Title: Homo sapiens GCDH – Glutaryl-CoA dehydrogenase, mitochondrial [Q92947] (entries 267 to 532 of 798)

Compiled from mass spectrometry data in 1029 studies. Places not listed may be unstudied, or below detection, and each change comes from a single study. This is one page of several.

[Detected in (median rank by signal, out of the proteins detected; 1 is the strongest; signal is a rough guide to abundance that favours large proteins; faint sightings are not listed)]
  valve interstitial cells: rank 2300 of 7600 (1 study)
  iPS cells: rank 1800 of 4300 (3 studies, 1700 to 1800)
  iPSC-derived dopaminergic neurons: rank 2500 of 8800 (1 study)
  SK-MEL-239 cells: rank 1800 of 4700 (1 study)
  Purkinje cells: rank 1600 of 3400 (1 study)
  Expi293F cells: rank 1600 of 3400 (1 study)
  SeAx cells: rank 1600 of 3500 (1 study)
  Jurkat cells: rank 2200 of 6500 (14 studies, middle half 1700 to 3100)
  iPSC-derived neural cells: rank 2500 of 8300 (1 study)
  granulosa cells: rank 1700 of 4000 (4 studies, 1600 to 2500)
  HT-29 cells: rank 2400 of 7500 (5 studies, 1600 to 3900)
  LPS141 cells: rank 2200 of 6600 (1 study)
  coronary artery endothelial cells: rank 1900 of 4700 (3 studies, 1200 to 2600)
  SNU-387 cells: rank 2200 of 6300 (2 studies)
  pancreatic tumor: rank 2500 of 8200 (2 studies, 2400 to 2600)
  patient-derived glioblastoma cells: rank 1800 of 4100 (1 study)
  NB4 cells: rank 1900 of 4900 (2 studies, 1800 to 2000)
  cardiac microtissue: rank 1600 of 3300 (1 study)
  melanoma tumor: rank 1400 of 2700 (1 study)
  brain: rank 1900 of 4700 (5 studies, 1200 to 2400)
  OCI-AML5 cells: rank 2100 of 5900 (1 study)
  SKM-1 cells: rank 2100 of 6000 (1 study)
  HL-60 cells: rank 2100 of 5500 (4 studies, 750 to 3200)
  amygdala: rank 1100 of 1700 (1 study)
  honeycomb cyst airway: rank 1700 of 3500 (1 study)
  SK-BR-3 cells: rank 2100 of 5600 (1 study)
  temporal cortex: rank 1900 of 4800 (2 studies, 1400 to 2500)
  MIA PaCa-2 cells: rank 2200 of 6100 (8 studies, middle half 2100 to 2400)
  cardiac organoids: rank 2000 of 5200 (2 studies, 1900 to 2200)
  nasal mucosa: rank 1800 of 4000 (1 study)
  white matter: rank 1600 of 3100 (4 studies, 920 to 3200)
  esophagus: rank 2200 of 5900 (2 studies, 1800 to 2500)
  sperm: rank 2300 of 6800 (2 studies, 1700 to 2900)
  enteroids: rank 2200 of 6300 (1 study)
  skull bone marrow: rank 1900 of 4300 (1 study)
  PLB-985 cells: rank 2200 of 5900 (1 study)
  sensorimotor cortex: rank 1600 of 3200 (1 study)
  neurons: rank 2100 of 5800 (1 study)
  K562 cells: rank 2200 of 6200 (19 studies, middle half 1800 to 2800)
  BT-549 cells: rank 2200 of 5900 (4 studies, 2000 to 3300)
  neural progenitor cells: rank 2400 of 7300 (3 studies, 1800 to 3700)
  OCI-AML3 cells: rank 1900 of 4300 (3 studies, 1500 to 2700)
  QBI-293 cells: rank 2400 of 7000 (1 study)
  melanoma: rank 2400 of 7300 (3 studies, 2100 to 3300)
  renal proximal tubular epithelial cells: rank 2500 of 7500 (1 study)
  renal proximal tubular epithelial cells (Homo sapiens with BK polyomavirus): rank 2500 of 7500 (1 study)
  IMR-32 cells: rank 1600 of 3200 (1 study)
  bone marrow stromal stem cells: rank 1700 of 3700 (1 study)
  middle temporal gyrus: rank 1600 of 3200 (1 study)
  ovarian carcinoma: rank 1900 of 4400 (1 study)
  VL-17A cells: rank 2300 of 6100 (1 study)
  iPSC-derived midbrain dopaminergic neurons: rank 2400 of 6800 (2 studies, 2300 to 2500)
  RPE1 cells: rank 1500 of 2900 (1 study)
  N/TERT-1 keratinocytes: rank 2400 of 6900 (1 study)
  SK-MEL-28 cells: rank 2400 of 7000 (2 studies, 1900 to 2900)
  dermis: rank 1400 of 2500 (2 studies, 1200 to 1700)
  CD4+ CAR-T cells: rank 2100 of 5100 (1 study)
  SNU-423 cells: rank 2400 of 6600 (1 study)
  transplanted colon organoids: rank 2000 of 4700 (1 study)
  aortic valve: rank 1800 of 3800 (1 study)
  SK-N-BE(2)-C cells: rank 2000 of 4700 (1 study)
  keratinocytes: rank 1800 of 4000 (5 studies, 1500 to 2500)
  monocytes: rank 1700 of 3400 (2 studies, 1600 to 1800)
  neuroepithelial stem cells: rank 1700 of 3200 (1 study)
  SF188 cells: rank 1500 of 2800 (1 study)
  SU.86.86 cells: rank 2600 of 7900 (1 study)
  MOLT-16 cells: rank 1700 of 3400 (1 study)
  glioblastoma primary cells: rank 1700 of 3200 (1 study)
  PEO1 cells: rank 2300 of 6300 (1 study)
  iPSC-derived astrocytes (Homo sapiens with JC polyomavirus): rank 2600 of 7600 (1 study)
  skin: rank 2000 of 4700 (3 studies, 550 to 2700)
  UPMD2 cells: rank 1700 of 3200 (1 study)
  22Rv1 cells: rank 2100 of 5200 (7 studies, 1500 to 2500)
  motor cortex: rank 1600 of 3000 (1 study)
  GP2d cells: rank 2300 of 6200 (1 study)
  blood platelets: rank 1800 of 3700 (2 studies, 1500 to 2100)
  fibroblastic foci: rank 1500 of 2700 (1 study)
  EGI-1 cells: rank 2300 of 5800 (1 study)
  adrenal gland: rank 2500 of 6900 (2 studies, 1800 to 3100)
  LM3 cells: rank 2200 of 5300 (1 study)
  subcutaneous adipose tissue: rank 2100 of 4800 (2 studies, 1300 to 2900)
  intestinal epithelial cell monolayers: rank 2200 of 5500 (1 study)
  cancer-associated fibroblasts: rank 2400 of 6700 (2 studies, 2400 to 2500)
  prostate tumor orthograft (Homo sapiens with Mus musculus): rank 1600 of 3000 (1 study)
  bladder cancer cell lines: rank 2100 of 4900 (1 study)
  WM239A cells: rank 2500 of 7200 (1 study)
  DKFZ-BT40 cells: rank 2300 of 5600 (1 study)
  epithelial cells: rank 1600 of 2900 (1 study)
  HEK293T cells: rank 2300 of 5600 (36 studies, middle half 1900 to 2700)
  peripheral blood mononuclear cells: rank 2400 of 6100 (4 studies, 680 to 2800)
  kidney organoids: rank 2000 of 4200 (1 study)
  induced regulatory T cells: rank 1800 of 3500 (1 study)
  neuroblastoma cells: rank 1900 of 3800 (1 study)
  A2780 cells: rank 2600 of 7300 (3 studies, 1900 to 3000)
  small airway: rank 1600 of 2600 (1 study)
  mammary epithelial and breast cancer cell lines: rank 2000 of 4300 (1 study)
  TEX cells: rank 2500 of 6800 (1 study)
  brainstem organoids: rank 1700 of 3000 (1 study)
  Flp-In 293 cells: rank 2700 of 7700 (1 study)
  SD-1 cells: rank 2300 of 5700 (1 study)
  astrocytes: rank 2300 of 5600 (1 study)
  OCI-Ly1 cells: rank 2700 of 7900 (1 study)
  EBC-1 cells: rank 2600 of 7100 (1 study)
  SK-HEP-1 cells: rank 1900 of 3600 (1 study)
  LNCaP AI cells: rank 2500 of 6700 (1 study)
  pleura: rank 2300 of 5500 (1 study)
  monocytes (Homo sapiens with Zika virus): rank 1600 of 2800 (1 study)
  MM6 cells: rank 2400 of 5900 (1 study)
  cervical squamous cell carcinoma cells: rank 2500 of 6300 (1 study)
  nasal epithelium ALI culture: rank 2000 of 4300 (1 study)
  DLD-1 cells: rank 2500 of 6600 (5 studies, 1800 to 3200)
  HAP1 cells: rank 2600 of 7100 (9 studies, middle half 2400 to 3200)
  HEL92.1.7 cells: rank 2400 of 5800 (1 study)
  Calu-3 cells (Homo sapiens with Severe acute respiratory syndrome coronavirus 2): rank 2700 of 7400 (3 studies, 2400 to 3500)
  monocyte-derived macrophages: rank 2400 of 5700 (6 studies, 760 to 2900)
  nasal epithelium ALI culture (Homo sapiens with Severe acute respiratory syndrome coronavirus 2): rank 2100 of 4300 (1 study)
  iPSC-derived macrophages: rank 2100 of 4500 (4 studies, 1700 to 2700)
  astrocytes (Homo sapiens with Human immunodeficiency virus 1 with Severe acute respiratory syndrome coronavirus 2): rank 2300 of 5600 (1 study)
  SK-N-SH cells: rank 1800 of 3300 (1 study)
  D283 Med cells: rank 3100 of 9600 (1 study)
  HUVEC: rank 2500 of 6500 (5 studies, 2000 to 2900)
  LOUCY cells: rank 1900 of 3600 (1 study)
  MDA-MB-231-LM2 cells: rank 2400 of 5600 (1 study)
  monocyte-derived mature dendritic cells: rank 2000 of 3900 (1 study)
  BT-20 cells: rank 2400 of 6000 (2 studies, 2100 to 2800)
  T cells: rank 2000 of 4200 (4 studies, 1500 to 3300)
  fibroblasts: rank 2600 of 6800 (5 studies, 1800 to 4000)
  glioblastoma stem cells: rank 1800 of 3400 (1 study)
  lung adenocarcinoma cells: rank 2700 of 7100 (2 studies, 1900 to 3500)
  activated CD4+ T cells: rank 1900 of 3400 (1 study)
  THP-1 cells (Homo sapiens with Semliki Forest virus): rank 2200 of 4900 (1 study)
  T47D cells: rank 2200 of 4800 (7 studies, 1300 to 3200)
  iPSC-derived cardioids: rank 2200 of 4600 (1 study)
  KM12L4a cells: rank 2400 of 5600 (1 study)
  T2 cells: rank 2200 of 4700 (1 study)
  NCI-H838 cells: rank 1800 of 3100 (1 study)
  colorectal tumor: rank 2000 of 4000 (3 studies, 1900 to 2200)
  astrocytes (Homo sapiens with Severe acute respiratory syndrome coronavirus 2): rank 2400 of 5600 (1 study)
  articular chondrocytes: rank 2700 of 7200 (1 study)
  ES-2 cells: rank 2200 of 4800 (1 study)
  T24 cells: rank 2800 of 7700 (2 studies, 2600 to 3100)
  HCT116 cells: rank 2600 of 6700 (16 studies, middle half 2400 to 3300)
  skin fibroblasts: rank 2300 of 5000 (4 studies, 1700 to 3100)
  skin-derived mast cells: rank 2100 of 4100 (1 study)
  intermediate monocytes: rank 2100 of 4100 (1 study)
  trophectoderm-like cells: rank 3000 of 8600 (1 study)
  iPSC-derived microglia: rank 2700 of 6700 (2 studies, 1500 to 3800)
  BLM cells: rank 2900 of 7700 (1 study)
  KBM-7 cells: rank 2800 of 7500 (1 study)
  IMR-90 cells: rank 2800 of 7500 (1 study)
  HEK293A cells: rank 2200 of 4400 (1 study)
  EA.hy926 cells: rank 2900 of 7900 (2 studies, 2300 to 3500)
  tumor pericytes: rank 2500 of 5600 (1 study)
  NIH:OVCAR-3 cells: rank 2300 of 4900 (1 study)
  OE33 cells: rank 2200 of 4600 (2 studies, 1900 to 2600)
  low-density neutrophils: rank 1900 of 3200 (1 study)
  pancreatic β-like cell spheroids: rank 1600 of 2400 (1 study)
  SNU-C5 cells (Homo sapiens with Escherichia coli): rank 3200 of 9100 (1 study)
  T-REx-293 cells: rank 2800 of 7100 (2 studies, 2400 to 3200)
  HSB-2 cells: rank 1900 of 3300 (1 study)
  induced neurons: rank 2900 of 7600 (3 studies, 1300 to 5100)
  endometrium: rank 2100 of 4000 (1 study)
  SK-N-SH cells (Homo sapiens with West Nile virus): rank 1900 of 3200 (1 study)
  SK-MEL-2 cells: rank 2700 of 6600 (1 study)
  SK-N-SH cells (Homo sapiens with Japanese encephalitis virus): rank 1900 of 3200 (1 study)
  U-87 MG cells: rank 3000 of 7900 (2 studies, 2000 to 4000)
  AsPC-1 cells: rank 2500 of 5300 (2 studies, 2200 to 2700)
  SIG-M5 cells: rank 2600 of 5800 (1 study)
  muscle-tendon tissue: rank 1900 of 3000 (1 study)
  hepatocyte-like cells: rank 1900 of 3300 (1 study)
  low-grade serous ovarian cancer cells: rank 2000 of 3400 (1 study)
  neural stem cells: rank 3100 of 8400 (2 studies, 2400 to 3800)
  RS4;11 cells: rank 2600 of 5800 (1 study)
  glioblastoma tumor: rank 1900 of 3100 (1 study)
  DKFZ-BT66 cells: rank 2600 of 5700 (1 study)
  MDA-MB-231 cells: rank 2600 of 5800 (20 studies, middle half 1800 to 3500)
  brain organoids (Homo sapiens with Oropouche virus): rank 2500 of 5200 (1 study)
  occipital cortex: rank 2100 of 3800 (1 study)
  SUP-T1 cells: rank 1900 of 3100 (1 study)
  lung tumor: rank 2400 of 4700 (5 studies, 1900 to 3000)
  SK-OV-3 cells: rank 2400 of 4900 (1 study)
  SK-MEL-147 cells: rank 3100 of 8000 (1 study)
  SUM159PT cells: rank 2600 of 5600 (4 studies, 2100 to 3200)
  OCI-AML2 cells: rank 2700 of 6100 (1 study)
  dorsolateral prefrontal cortex: rank 1800 of 2800 (1 study)
  epithelium overlying fibroblastic foci: rank 1700 of 2500 (1 study)
  SW1463 cells: rank 3200 of 8600 (1 study)
  Caco-2 cells (Homo sapiens with Severe acute respiratory syndrome coronavirus 2): rank 2500 of 5100 (4 studies, 2200 to 2600)
  Ishikawa cells: rank 2500 of 5400 (2 studies, 2200 to 2900)
  U2OS cells: rank 2800 of 6700 (10 studies, middle half 2400 to 3200)
  cancer cell lines: rank 2900 of 6900 (2 studies, 2000 to 3800)
  endothelial cells: rank 2300 of 4300 (1 study)
  H1299 cells: rank 3000 of 7300 (3 studies, 2300 to 4400)
  hepatic progenitor cells: rank 2000 of 3400 (1 study)
  dentate gyrus: rank 2400 of 4900 (1 study)
  femoral artery: rank 2100 of 3600 (1 study)
  skull: rank 2300 of 4200 (2 studies, 2200 to 2300)
  amniotic fluid cells: rank 1800 of 2700 (1 study)
  meninges: rank 2000 of 3100 (1 study)
  RMG-1 cells: rank 1800 of 2500 (1 study)
  myotubes: rank 2100 of 3700 (2 studies, 1200 to 3100)
  cortical organoids: rank 2500 of 4800 (3 studies, 1900 to 2900)
  urothelial tumor cells: rank 2200 of 3700 (1 study)
  telencephalic organoids: rank 2700 of 5900 (1 study)
  craniopharyngioma: rank 2100 of 3600 (1 study)
  kidney tubular epithelial cells: rank 3400 of 9200 (1 study)
  THP-1 macrophages: rank 2600 of 5200 (6 studies, 1700 to 4100)
  Huh7 xenograft tumor (Homo sapiens with Mus musculus): rank 2400 of 4400 (1 study)
  SNU-C5 cells: rank 3200 of 8000 (1 study)
  A375 cells: rank 2800 of 6000 (10 studies, middle half 2300 to 3200)
  mature monocyte-derived dendritic cells (Homo sapiens with human herpesvirus 2): rank 2200 of 3800 (1 study)
  Ewing sarcoma xenograft tumors (Homo sapiens with Mus musculus): rank 2700 of 5600 (1 study)
  SW480 cells: rank 3100 of 7400 (6 studies, 1400 to 4200)
  H1975 cells: rank 2000 of 3000 (1 study)
  LS174T cells: rank 2500 of 4700 (2 studies, 1900 to 3100)
  temporal lobe: rank 2200 of 3800 (1 study)
  bone marrow mesenchymal stromal cells: rank 2500 of 4800 (2 studies, 1400 to 3600)
  blastocyst: rank 2700 of 5800 (1 study)
  stem cell-derived cardiomyocyte aggregates: rank 2300 of 4000 (1 study)
  iPSC-derived endothelial cells: rank 3000 of 6700 (1 study)
  high-grade glioma: rank 2100 of 3500 (2 studies, 1100 to 3100)
  vertebra: rank 2700 of 5700 (1 study)
  skin organoid epidermis: rank 3100 of 7100 (1 study)
  WaGa cells (Homo sapiens with Merkel cell polyomavirus): rank 2400 of 4200 (1 study)
  ARPE-19 cells: rank 3000 of 6600 (2 studies, 2300 to 3600)
  umbilical vein endothelial cells: rank 2700 of 5600 (4 studies, 1200 to 3200)
  CuFi-5 cells: rank 2200 of 3700 (1 study)
  A431 cells: rank 3300 of 8000 (2 studies, 2600 to 4000)
  HCT-15 cells: rank 2800 of 5900 (2 studies, 1800 to 3800)
  colon: rank 2400 of 4400 (6 studies, 1600 to 2700)
  gingival fibroblasts (Homo sapiens with Human alphaherpesvirus 1): rank 2700 of 5200 (1 study)
  SiHa cells (Homo sapiens with Human papillomavirus type 16): rank 2300 of 3900 (1 study)
  dermal fibroblasts: rank 2800 of 5700 (7 studies, 410 to 3800)
  A-498 cells: rank 3200 of 7400 (1 study)
  OKF6/TERT1 cells: rank 2400 of 4100 (1 study)
  neutrophils: rank 2400 of 4100 (2 studies, 1900 to 2900)
  BT40 cells: rank 2600 of 4600 (1 study)
  451Lu cells: rank 2400 of 4000 (1 study)
  fibroblasts (Homo sapiens with human cytomegalovirus): rank 3000 of 6600 (1 study)
  SK-N-SH cells (Homo sapiens with Severe acute respiratory syndrome coronavirus 2): rank 2600 of 4600 (1 study)
  RC-K8 cells: rank 3300 of 7800 (1 study)
  brown adipocytes: rank 2100 of 3100 (1 study)
  SW1990 cells: rank 3100 of 7000 (1 study)
  HMEC-1 cells: rank 2200 of 3300 (1 study)
  VCaP cells: rank 3000 of 6300 (2 studies, 2000 to 4000)
  pelvis: rank 2800 of 5400 (1 study)
  OV81.2 cells: rank 3200 of 7200 (1 study)
  HaCaT cells: rank 3500 of 8400 (3 studies, 2800 to 4900)
  exocrine pancreas parenchyma: rank 2900 of 5900 (1 study)
  glioma stem cells: rank 3200 of 7000 (3 studies, 230 to 3200)
  urothelial tumoroids: rank 2400 of 3800 (1 study)
  iPSC-derived retinal pigment epithelium: rank 3300 of 7600 (1 study)
  hepatic stellate cells: rank 3100 of 6400 (1 study)
  HSC-6 cells: rank 2200 of 3200 (1 study)
  HSMM-C3 cells: rank 2500 of 4100 (1 study)
  N/TERT keratinocytes: rank 2700 of 4700 (1 study)
  ChiPS4 cells: rank 2400 of 3900 (1 study)
  pluripotent stem cell-derived neurons: rank 2500 of 4100 (1 study)
  parietal cortex: rank 2400 of 3700 (1 study)
  Panc 10.05 cells: rank 2900 of 5500 (1 study)
  iPSC-derived midbrain progenitor cells: rank 3200 of 6700 (1 study)
  colon mucosa: rank 2400 of 3700 (4 studies, 1900 to 2700)
  HFF-1 cells: rank 3300 of 7200 (2 studies, 3200 to 3400)
  mammary xenograft tumor (Homo sapiens with Mus musculus): rank 3600 of 8100 (1 study)
  PSN1 cells: rank 3700 of 8900 (1 study)
  blood neutrophils: rank 2700 of 4400 (4 studies, 2100 to 3500)